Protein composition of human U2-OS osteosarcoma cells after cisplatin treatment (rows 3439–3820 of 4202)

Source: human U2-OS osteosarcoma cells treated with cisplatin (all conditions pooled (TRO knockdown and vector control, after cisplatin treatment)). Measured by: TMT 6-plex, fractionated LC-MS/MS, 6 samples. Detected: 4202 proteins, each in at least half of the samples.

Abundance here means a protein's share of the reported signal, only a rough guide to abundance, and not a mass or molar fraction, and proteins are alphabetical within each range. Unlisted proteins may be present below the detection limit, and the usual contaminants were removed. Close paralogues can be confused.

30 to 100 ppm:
gene	accession
ACADS	P16219
ACADSB	P45954
ACOT8	O14734
ACTR8	Q9H981
AK1	P00568
ALG11	Q2TAA5
ALKBH5	Q6P6C2
ANAPC4	Q9UJX5
ANKZF1	Q9H8Y5
AP2S1	P53680
APBB2	Q92870
APLP2	Q06481
ARID1A	O14497
ARMC8	Q8IUR7
ASPSCR1	Q9BZE9
ATG3	Q9NT62
ATM	Q13315
ATP11A	P98196
ATP11C	Q8NB49
ATP13A2	Q9NQ11
ATRAID	Q6UW56
AURKB	Q96GD4
BANP	Q8N9N5
BMPR2	Q13873
BRAT1	Q6PJG6
C2orf49	Q9BVC5
C4A	P0C0L4
C6orf89	Q6UWU4
CABIN1	Q9Y6J0
CBR1	P16152
CCDC137	Q6PK04
CCDC88A	Q3V6T2
CCN1	O00622
CCNT1	O60563
CDCA7L	Q96GN5
CDK12	Q9NYV4
CENPN	Q96H22
CENPU	Q71F23
CERS2	Q96G23
CHMP5	Q9NZZ3
CHP1	Q99653
CHPF	Q8IZ52
CHRAC1	Q9NRG0
CHST3	Q7LGC8
CHST6	Q9GZX3
CLASP2	O75122
CLCN5	P51795
CLCN7	P51798
COQ6	Q9Y2Z9
CROT	Q9UKG9
CSNK1D	P48730
CTNNAL1	Q9UBT7
CTTNBP2NL	Q9P2B4
CUL4A	Q13619
CUTA	O60888
CZIB	Q9NWV4
DCAKD	Q8WVC6
DDX31	Q9H8H2
DGLUCY	Q7Z3D6
DIAPH3	Q9NSV4
DNAJB14	Q8TBM8
DNASE2	O00115
DNM1	Q05193
DNTTIP1	Q9H147
DOCK5	Q9H7D0
DPF2	Q92785
DPY19L1	Q2PZI1
EIF2B4	Q9UI10
ELFN2	Q5R3F8
ENDOD1	O94919
ERMP1	Q7Z2K6
EXOSC1	Q9Y3B2
EXOSC3	Q9NQT5
EXT1	Q16394
FBN2	P35556
FGFR1OP2	Q9NVK5
FKBP1A	P62942
FRMD5	Q7Z6J6
GADD45GIP1	Q8TAE8
GALK1	P51570
GBE1	Q04446
GET1	O00258
GFUS	Q13630
GIPC1	O14908
GLMN	Q92990
GNA12	Q03113
GNAO1	P09471
GNPDA2	Q8TDQ7
GOLGA1	Q92805
GOSR2	O14653
GPC4	O75487
GPRC5A	Q8NFJ5
GSDMD	P57764
H2BC20P	Q6DN03
HEATR6	Q6AI08
HLA-E	P13747
HPRT1	P00492
IER3IP1	Q9Y5U9
IGBP1	P78318
ISOC1	Q96CN7
ITCH	Q96J02
ITGA1	P56199
ITGA4	P13612
ITGB4	P16144
ITGB8	P26012
ITPR2	Q14571
KAT2A	Q92830
KIFC3	Q9BVG8
KMT2B	Q9UMN6
LAMTOR4	Q0VGL1
LDLR	P01130
LGMN	Q99538
LMCD1	Q9NZU5
LPIN1	Q14693
LPL	P06858
LRRC8D	Q7L1W4
LSM3	P62310
LYRM4	Q9HD34
MAN2B1	O00754
MAOB	P27338
MARS2	Q96GW9
MBD3	O95983
MCM3AP	O60318
MED14	O60244
MET	P08581
METAP2	P50579
MIA2	Q96PC5
MINPP1	Q9UNW1
MOB1B	Q7L9L4
MOCS1	Q9NZB8
MPRIP	Q6WCQ1
MPZL1	O95297
MRPS17	Q9Y2R5
MRPS26	Q9BYN8
MSI2	Q96DH6
MTO1	Q9Y2Z2
MTOR	P42345
MYO1E	Q12965
NAA38	Q9BRA0
NCKIPSD	Q9NZQ3
NCOR2	Q9Y618
NDUFAF1	Q9Y375
NELFB	Q8WX92
NEMP2	A6NFY4
NOL12	Q9UGY1
NOTCH1	P46531
NR2F6	P10588
NT5C3A	Q9H0P0
NXT1	Q9UKK6
OBSL1	O75147
OCRL	Q01968
PAPOLA	P51003
PARP12	Q9H0J9
PARS2	Q7L3T8
PARVA	Q9NVD7
PDLIM5	Q96HC4
PEX19	P40855
PFN2	P35080
PHF6	Q8IWS0
PIGU	Q9H490
PLXDC2	Q6UX71
POLR2D	O15514
POTEI	P0CG38
POU2F1	P14859
PPP2R1B	P30154
PPP2R5D	Q14738
PPP4R2	Q9NY27
PPP4R3A	Q6IN85
PREPL	Q4J6C6
PRKCQ	Q04759
PRRC2A	P48634
PSMD14	O00487
PSME4	Q14997
PTBP3	O95758
PTPRJ	Q12913
PTTG1IP	P53801
PYGB	P11216
RAB3D	O95716
RAD18	Q9NS91
RBMS2	Q15434
RBMXL2	O75526
RBP1	P09455
RMDN2	Q96LZ7
RPP38	P78345
RPS29	P62273
RRAGC	Q9HB90
RTN3	O95197
SAP130	Q9H0E3
SCAF8	Q9UPN6
SCD	O00767
SDR39U1	Q9NRG7
SEC24B	O95487
SF3A2	Q15428
SFXN2	Q96NB2
SIL1	Q9H173
SLC25A15	Q9Y619
SLC25A17	O43808
SLC2A8	Q9NY64
SLC30A6	Q6NXT4
SLC30A7	Q8NEW0
SLC35F6	Q8N357
SLC43A3	Q8NBI5
SLC9A1	P19634
SMAD3	P84022
SMIM12	Q96EX1
SNX1	Q13596
SPECC1	Q5M775
SPPL2A	Q8TCT8
SREBF1	P36956
STX18	Q9P2W9
STXBP1	P61764
SUGP1	Q8IWZ8
SUMO3	P55854
SVIL	O95425
TACC1	O75410
TAX1BP1	Q86VP1
TFG	Q92734
TMEM160	Q9NX00
TMEM201	Q5SNT2
TMEM237	Q96Q45
TMEM259	Q4ZIN3
TNKS1BP1	Q9C0C2
TOR1A	O14656
TOR1B	O14657
TPST2	O60704
TRIM56	Q9BRZ2
TRMT5	Q32P41
TRMT61A	Q96FX7
TSTD1	Q8NFU3
TUBGCP2	Q9BSJ2
TXNL4A	P83876
UBE2E1	P51965
UBTD1	Q9HAC8
UROD	P06132
USE1	Q9NZ43
VPS25	Q9BRG1
VPS41	P49754
VPS4B	O75351
WASHC4	Q2M389
WASL	O00401
WBP2	Q969T9
WDR48	Q8TAF3
WDR55	Q9H6Y2
YIPF3	Q9GZM5
YRDC	Q86U90
ZBTB11	O95625
ZBTB20	Q9HC78
ZFYVE1	Q9HBF4
ZNF800	Q2TB10

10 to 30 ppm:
gene_name	protein_id
AIDA	Q96BJ3
AMFR	Q9UKV5
AMPH	P49418
ARHGEF40	Q8TER5
ARMCX3	Q9UH62
ATP6V0A2	Q9Y487
ATP6V1H	Q9UI12
B3GAT3	O94766
B4GALNT1	Q00973
B4GALT7	Q9UBV7
BCL2L12	Q9HB09
BRD1	O95696
BRI3BP	Q8WY22
BRK1	Q8WUW1
BRPF3	Q9ULD4
C19orf25	Q9UFG5
CAAP1	Q9H8G2
CC2D1A	Q6P1N0
CDC20	Q12834
CDCA5	Q96FF9
CDV3	Q9UKY7
CENPL	Q8N0S6
CENPT	Q96BT3
CEP170	Q5SW79
CHD6	Q8TD26
CMTR1	Q8N1G2
COL6A2	P12110
COPS2	P61201
COPS8	Q99627
COX11	Q9Y6N1
CSPG4	Q6UVK1
CTPS2	Q9NRF8
DAP	P51397
DNM3	Q9UQ16
DUS2	Q9NX74
EGFR	P00533
EIF2B2	P49770
EPHB3	P54753
EPS8L2	Q9H6S3
EXOC1	Q9NV70
FBXL20	Q96IG2
FBXO38	Q6PIJ6
FTO	Q9C0B1
GAS2L1	Q99501
GCAT	O75600
GDE1	Q9NZC3
GNB4	Q9HAV0
GNL3L	Q9NVN8
GPC6	Q9Y625
GYG1	P46976
HAGH	Q16775
HIRIP3	Q9BW71
HLA-B	P01889
HMGN3	Q15651
HPCAL1	P37235
HSF1	Q00613
IDE	P14735
INTS11	Q5TA45
IRF2BPL	Q9H1B7
KCNN4	O15554
KIF1B	O60333
KIF5A	Q12840
KNOP1	Q1ED39
L3MBTL2	Q969R5
LENG1	Q96BZ8
LGALS8	O00214
LRP6	O75581
MAD2L2	Q9UI95
MAN1B1	Q9UKM7
MERTK	Q12866
MOXD1	Q6UVY6
MT-ND1	P03886
MTFR1L	Q9H019
MYADM	Q96S97
NDST1	P52848
NDUFA11	Q86Y39
NDUFAF2	Q8N183
NELFCD	Q8IXH7
NEU1	Q99519
NFIB	O00712
NFXL1	Q6ZNB6
NIPSNAP3A	Q9UFN0
NSUN5	Q96P11
NUDT19	A8MXV4
NUS1	Q96E22
PALS1	Q8N3R9
PCBD2	Q9H0N5
PDPK1	O15530
PIGK	Q92643
PIGO	Q8TEQ8
PKN1	Q16512
PLCG1	P19174
PLD2	O14939
PLEKHG3	A1L390
POLR2H	P52434
PPIE	Q9UNP9
PPIL3	Q9H2H8
PPP2R5C	Q13362
RAB21	Q9UL25
RAB23	Q9ULC3
RCE1	Q9Y256
RFX5	P48382
RIMOC1	A6NDU8
RP9	Q8TA86
RPP40	O75818
RRM2B	Q7LG56
SFXN4	Q6P4A7
SIN3B	O75182
SIX4	Q9UIU6
SLC15A4	Q8N697
SLC25A40	Q8TBP6
SMC5	Q8IY18
SNX27	Q96L92
SRGAP2	O75044
TAF7	Q15545
TASOR2	Q5VWN6
TIPRL	O75663
TKFC	Q3LXA3
TLCD4	Q96MV1
TOX4	O94842
TRAPPC4	Q9Y296
TRIO	O75962
TRIP4	Q15650
TRMT112	Q9UI30
TRPV4	Q9HBA0
UQCC3	Q6UW78
USF1	P22415
VPS18	Q9P253
WDR77	Q9BQA1
WTAP	Q15007
YBX1	P67809
YIPF6	Q96EC8
ZNF468	Q5VIY5